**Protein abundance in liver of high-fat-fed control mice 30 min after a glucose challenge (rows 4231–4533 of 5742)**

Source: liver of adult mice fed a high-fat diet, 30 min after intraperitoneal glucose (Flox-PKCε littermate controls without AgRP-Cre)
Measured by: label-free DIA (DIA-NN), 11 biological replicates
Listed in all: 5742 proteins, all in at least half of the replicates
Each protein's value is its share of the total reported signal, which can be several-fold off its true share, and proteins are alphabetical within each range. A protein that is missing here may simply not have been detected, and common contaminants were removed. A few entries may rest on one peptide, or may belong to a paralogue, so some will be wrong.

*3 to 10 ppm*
gene,protein
Abcd4,Lysosomal cobalamin transporter ABCD4
Abcg3,ATP-binding cassette sub-family G member 3
Acsl3,Fatty acid CoA ligase Acsl3
Adcy10,Adenylate cyclase type 10
Adgrg3,Adhesion G protein-coupled receptor G3
Adprh,ADP-ribosylhydrolase ARH1
Aftph,Aftiphilin
Akap13,A-kinase anchor protein 13
Alkbh3,Alpha-ketoglutarate-dependent dioxygenase alkB homolog 3
Alkbh5,RNA demethylase ALKBH5
Ang,Angiogenin
Angptl3,Angiopoietin-related protein 3
Ankrd28,Serine/threonine-protein phosphatase 6 regulatory ankyrin repeat subunit A
Ano10,Anoctamin-10
Ap3s2,AP-3 complex subunit sigma-2
Appl2,DCC-interacting protein 13-beta
Arhgef18,Rho guanine nucleotide exchange factor 18
Asah2,Neutral ceramidase
Asb13,Ankyrin repeat and SOCS box protein 13
Atp1a3,Sodium/potassium-transporting ATPase subunit alpha-3
Atp2b4,Plasma membrane calcium-transporting ATPase 4
Atp6v0a2,V-type proton ATPase 116 kDa subunit a 2
Atp7b,Copper-transporting ATPase 2
Bag1,BAG family molecular chaperone regulator 1
Bak1,Bcl-2 homologous antagonist/killer
Bcam,Basal cell adhesion molecule
Bfar,Bifunctional apoptosis regulator
Bloc1s5,Biogenesis of lysosome-related organelles complex 1 subunit 5
C7,Complement component C7
C8b,Complement component C8 beta chain
Cant1,Soluble calcium-activated nucleotidase 1
Card19,Caspase recruitment domain-containing protein 19
Cars2,"Probable cysteine--tRNA ligase, mitochondrial"
Casp9,Caspase-9
Cbfb,Core-binding factor subunit beta
Ccdc134,Coiled-coil domain-containing protein 134
Ccdc91,Coiled-coil domain-containing protein 91
Ccnk,Cyclin-K
Ccnt1,Cyclin-T1
Cdc42ep1,Cdc42 effector protein 1
Cdkl3,Cyclin-dependent kinase-like 3
Cdkn2c,Cyclin-dependent kinase 4 inhibitor C
Cep57,Centrosomal protein of 57 kDa
Chka,Choline kinase alpha
Chmp6,Charged multivesicular body protein 6
Chtop,Chromatin target of PRMT1 protein
Clcn2,Chloride channel protein 2
Cmc4,Cx9C motif-containing protein 4
Cmtm4,CKLF-like MARVEL transmembrane domain-containing protein 4
Cnot11,CCR4-NOT transcription complex subunit 11
Cnp,"2',3'-cyclic-nucleotide 3'-phosphodiesterase"
Cog3,Conserved oligomeric Golgi complex subunit 3
Cog4,Conserved oligomeric Golgi complex subunit 4
Commd1,COMM domain-containing protein 1
Crls1,Cardiolipin synthase (CMP-forming)
Crnkl1,Crooked neck-like protein 1
Cux1,
Cyb5r1,NADH-cytochrome b5 reductase 1
Cybb,NADPH oxidase 2
D3Ertd751e,UPF0462 protein C4orf33 homolog
Dbn1,Drebrin
Dcaf1,DDB1- and CUL4-associated factor 1
Dcun1d3,DCN1-like protein 3
Ddx27,Probable ATP-dependent RNA helicase DDX27
Dipk2a,Divergent protein kinase domain 2A
Dis3,Exosome complex exonuclease RRP44
Dmtn,Dematin
Dohh,Deoxyhypusine hydroxylase
Dop1b,Protein DOP1B
Dph1,2-(3-amino-3-carboxypropyl)histidine synthase subunit 1
Dysf,Dysferlin
Eef1akmt1,EEF1A lysine methyltransferase 1
Efnb1,Ephrin-B1
Eloa,Elongin-A
Elp4,Elongator complex protein 4
Endod1,Endonuclease domain-containing 1 protein
Entpd8,Ectonucleoside triphosphate diphosphohydrolase 8
Epm2a,Laforin
Epn2,Epsin-2
Ereg,Proepiregulin
Esam,Endothelial cell-selective adhesion molecule
Exosc7,Exosome complex exonuclease RRP42
F5,Coagulation factor V
Fam25c,
Fbxl15,F-box/LRR-repeat protein 15
Fhl3,Four and a half LIM domains protein 3
Fmod,Fibromodulin
Fto,Alpha-ketoglutarate-dependent dioxygenase FTO
Fundc2,FUN14 domain-containing protein 2
Gabpa,GA-binding protein alpha chain
Gal3st4,
Galnt1,Polypeptide N-acetylgalactosaminyltransferase 1
Gatm,"Glycine amidinotransferase, mitochondrial"
Gdpgp1,GDP-D-glucose phosphorylase 1
Git2,ARF GTPase-activating protein GIT2
Gla,Alpha-galactosidase A
Glt1d1,Glycosyltransferase 1 domain-containing protein 1
Gmds,"GDP-mannose 4,6 dehydratase"
Gpihbp1,Glycosylphosphatidylinositol-anchored high density lipoprotein-binding protein 1
Grwd1,Glutamate-rich WD repeat-containing protein 1
Gtf2a1l,TFIIA-alpha and beta-like factor
Gtf2b,Transcription initiation factor IIB
Gtf2f2,General transcription factor IIF subunit 2
Gtpbp4,GTP-binding protein 4
Gucy1a1,Guanylate cyclase soluble subunit alpha-1
H2-Aa,
Hdac2,Histone deacetylase 2
Heatr5b,HEAT repeat-containing protein 5B
Herc1,
Hlcs,Biotin--protein ligase
Hm13,Signal peptide peptidase
Hook1,Protein Hook homolog 1
Hspa2,Heat shock-related 70 kDa protein 2
Icam2,Intercellular adhesion molecule 2
Ifrd2,Interferon-related developmental regulator 2
IgG1,
Igkv6-13,
Ikbkb,Inhibitor of nuclear factor kappa-B kinase subunit beta
Ikbkg,NF-kappa-B essential modulator
Ilkap,Integrin-linked kinase-associated serine/threonine phosphatase 2C
Inpp4a,Inositol polyphosphate-4-phosphatase type I A
Inppl1,"Phosphatidylinositol 3,4,5-trisphosphate 5-phosphatase 2"
Ipo11,Importin-11
Ipo8,Importin-8
Ipo9,Importin-9
Itgb3,Integrin beta-3
Jtb,Protein JTB
Kiaa2013,Uncharacterized protein KIAA2013
Kif16b,Kinesin-like protein KIF16B
Klc1,Kinesin light chain 1
Lamtor2,Ragulator complex protein LAMTOR2
Lamtor4,Ragulator complex protein LAMTOR4
Lifr,Leukemia inhibitory factor receptor
Lipc,Hepatic triacylglycerol lipase
Llph,Protein LLP homolog
Lmbrd1,Lysosomal cobalamin transport escort protein LMBD1
Lsp1,Lymphocyte-specific protein 1
Luzp1,Leucine zipper protein 1
Ly6e,Lymphocyte antigen 6E
Lztfl1,Leucine zipper transcription factor-like protein 1
Maco1,Macoilin
Magi1,"Membrane-associated guanylate kinase, WW and PDZ domain-containing protein 1"
Man1a2,"Mannosyl-oligosaccharide 1,2-alpha-mannosidase IB"
Mapt,Microtubule-associated protein tau
Mark3,MAP/microtubule affinity-regulating kinase 3
Masp2,Mannan-binding lectin serine protease 2
Mbd2,Methyl-CpG-binding domain protein 2
Mblac2,Acyl-coenzyme A thioesterase MBLAC2
Mios,GATOR2 complex protein MIOS
Mnda,
Morf4l1,Mortality factor 4-like protein 1
Morf4l2,Mortality factor 4-like protein 2
Msrb3,"Methionine-R-sulfoxide reductase B3, mitochondrial"
Mthfd1l,"Monofunctional C1-tetrahydrofolate synthase, mitochondrial"
Mtx3,
Myd88,Myeloid differentiation primary response protein MyD88
Naa20,N-alpha-acetyltransferase 20
Naa35,"N-alpha-acetyltransferase 35, NatC auxiliary subunit"
Naalad2,N-acetylated-alpha-linked acidic dipeptidase 2
Nbr1,Next to BRCA1 gene 1 protein
Ndc1,Nucleoporin NDC1
Necap2,Adaptin ear-binding coat-associated protein 2
Nectin3,Nectin-3
Nelfa,Negative elongation factor A
Nfix,Nuclear factor 1 X-type
Nfyb,Nuclear transcription factor Y subunit beta
Nifk,MKI67 FHA domain-interacting nucleolar phosphoprotein
Nmd3,60S ribosomal export protein NMD3
Nop10,H/ACA ribonucleoprotein complex subunit 3
Notch2,Neurogenic locus notch homolog protein 2
Npm3,Nucleoplasmin-3
Nrbf2,Nuclear receptor-binding factor 2
Ntpcr,Cancer-related nucleoside-triphosphatase homolog
Nup133,Nuclear pore complex protein Nup133
Nup37,Nucleoporin Nup37
Oit3,Oncoprotein-induced transcript 3 protein
Oma1,"Metalloendopeptidase OMA1, mitochondrial"
Osbpl2,Oxysterol-binding protein-related protein 2
Paf1,RNA polymerase II-associated factor 1 homolog
Pank4,4'-phosphopantetheine phosphatase
Parg,Poly(ADP-ribose) glycohydrolase
Pecam1,Platelet endothelial cell adhesion molecule
Phax,Phosphorylated adapter RNA export protein
Phka1,"Phosphorylase b kinase regulatory subunit alpha, skeletal muscle isoform"
Pih1d1,PIH1 domain-containing protein 1
Pip4k2a,Phosphatidylinositol 5-phosphate 4-kinase type-2 alpha
Plekha5,
Plekho2,Pleckstrin homology domain-containing family O member 2
Plpp1,Phospholipid phosphatase 1
Poglut1,Protein O-glucosyltransferase 1
Poldip3,Polymerase delta-interacting protein 3
Polr1a,DNA-directed RNA polymerase I subunit RPA1
Polr1c,DNA-directed RNA polymerases I and III subunit RPAC1
Polr2c,DNA-directed RNA polymerase II subunit RPB3
Polr2g,DNA-directed RNA polymerase II subunit RPB7
Ppfia1,
Ppic,Peptidyl-prolyl cis-trans isomerase C
Ppil2,RING-type E3 ubiquitin-protein ligase PPIL2
Ppl,Periplakin
Ppp2r5c,Serine/threonine-protein phosphatase 2A 56 kDa regulatory subunit gamma isoform
Prcc,
Prpf38a,Pre-mRNA-splicing factor 38A
Psd3,PH and SEC7 domain-containing protein 3
Psmg3,Proteasome assembly chaperone 3
Ptgr1,Prostaglandin reductase 1
Ptk2b,Protein-tyrosine kinase 2-beta
Pum1,Pumilio homolog 1
Pus7,Pseudouridylate synthase 7 homolog
Pwp1,Periodic tryptophan protein 1 homolog
Pxdc1,PX domain-containing protein 1
Pxdn,Peroxidasin homolog
Rab13,Ras-related protein Rab-13
Rab17,Ras-related protein Rab-17
Rab24,Ras-related protein Rab-24
Rabep2,Rab GTPase-binding effector protein 2
Rabgap1,Rab GTPase-activating protein 1
Rabl6,Rab-like protein 6
Rapgef4,Rap guanine nucleotide exchange factor 4
Rasa1,
Rbm15,RNA-binding protein 15
Rbm26,RNA-binding protein 26
Rbm46,Probable RNA-binding protein 46
Rbsn,Rabenosyn-5
Rcsd1,CapZ-interacting protein
Rgl3,Ral guanine nucleotide dissociation stimulator-like 3
Ripk1,Receptor-interacting serine/threonine-protein kinase 1
Rnaseh2a,Ribonuclease H2 subunit A
Rp2,Protein XRP2
Rpap3,RNA polymerase II-associated protein 3
Rps4l,
Scoc,Short coiled-coil protein
Sec24b,
Secisbp2,Selenocysteine insertion sequence-binding protein 2
Secisbp2l,Selenocysteine insertion sequence-binding protein 2-like
Selenoh,Selenoprotein H
Selenos,Selenoprotein S
Sema4g,Semaphorin-4G
Sft2d2,Vesicle transport protein SFT2B
Sh3kbp1,SH3 domain-containing kinase-binding protein 1
Skiv2l,
Slc17a3,
Slc17a4,Probable small intestine urate exporter
Slc23a1,Solute carrier family 23 member 1
Slc25a44,Solute carrier family 25 member 44
Slc25a51,Mitochondrial nicotinamide adenine dinucleotide transporter SLC25A51
Slc9a6,Sodium/hydrogen exchanger 6
Slco1a4,Solute carrier organic anion transporter family member 1A4
Smim4,
Snx18,Sorting nexin-18
Sptlc2,Serine palmitoyltransferase 2
Srek1,Splicing regulatory glutamine/lysine-rich protein 1
St3gal4,"CMP-N-acetylneuraminate-beta-galactosamide-alpha-2,3-sialyltransferase 4"
Stag1,Cohesin subunit SA-1
Stx6,Syntaxin-6
Syne1,Nesprin-1
Synj1,Synaptojanin-1
Tarbp2,RISC-loading complex subunit TARBP2
Tars3,"Threonine--tRNA ligase 2, cytoplasmic"
Tbc1d24,TBC1 domain family member 24
Tbc1d5,TBC1 domain family member 5
Tbce,Tubulin-specific chaperone E
Tcof1,Treacle protein
Tfip11,Tuftelin-interacting protein 11
Tmem129,E3 ubiquitin-protein ligase TM129
Tmem223,Transmembrane protein 223
Tmem260,Protein O-mannosyl-transferase TMEM260
Tmem35b,Transmembrane protein 35B
Tmem59,Transmembrane protein 59
Tmub1,Transmembrane and ubiquitin-like domain-containing protein 1
Tmx4,Thioredoxin-related transmembrane protein 4
Tnc,Tenascin
Tnxb,
Tomm6,Mitochondrial import receptor subunit TOM6 homolog
Tpd52l1,Tumor protein D53
Trappc11,Trafficking protein particle complex subunit 11
Trit1,tRNA dimethylallyltransferase
Tsc1,Hamartin
Tsen34,tRNA-splicing endonuclease subunit Sen34
Txnl4a,Thioredoxin-like protein 4A
Uaca,Uveal autoantigen with coiled-coil domains and ankyrin repeats
Ubap2,Ubiquitin-associated protein 2
Ube2o,(E3-independent) E2 ubiquitin-conjugating enzyme UBE2O
Uckl1,Uridine-cytidine kinase-like 1
Upf2,Regulator of nonsense transcripts 2
Urm1,Ubiquitin-related modifier 1
Usp16,Ubiquitin carboxyl-terminal hydrolase 16
Usp8,Ubiquitin carboxyl-terminal hydrolase 8
Vps13d,
Vps33b,Vacuolar protein sorting-associated protein 33B
Vps51,Vacuolar protein sorting-associated protein 51 homolog
Vps53,Vacuolar protein sorting-associated protein 53 homolog
Vrk1,Serine/threonine-protein kinase VRK1
Vwf,von Willebrand factor
Wapl,Wings apart-like protein homolog
Wdr33,pre-mRNA 3' end processing protein WDR33
Wdr37,WD repeat-containing protein 37
Wdr44,WD repeat-containing protein 44
Wnk1,Serine/threonine-protein kinase WNK1
Xpc,DNA repair protein complementing XP-C cells homolog
Yipf6,Protein YIPF6
Ythdf2,YTH domain-containing family protein 2
Zdhhc5,Palmitoyltransferase ZDHHC5
Zfp36l1,mRNA decay activator protein ZFP36L1